== MNN26 Alpha-1,2-mannosyltransferase MNN26, Candida albicans ==

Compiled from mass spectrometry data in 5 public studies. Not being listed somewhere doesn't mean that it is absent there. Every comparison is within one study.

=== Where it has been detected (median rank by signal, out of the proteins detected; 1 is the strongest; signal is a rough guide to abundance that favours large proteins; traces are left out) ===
* cultured cells: rank 1200 of 3600 (3 studies, 1100 to 1600)
* bone marrow-derived macrophages (Mus musculus with Candida albicans): rank 4300 of 9300 (1 study)

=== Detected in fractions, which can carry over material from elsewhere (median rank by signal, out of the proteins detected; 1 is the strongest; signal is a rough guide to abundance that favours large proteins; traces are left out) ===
* biofilm, extracellular vesicles: rank 110 of 400 (1 study)

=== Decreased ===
* Candida albicans SC5314 cells | Spider medium vs YNB minimal medium | 1.6x (n=4)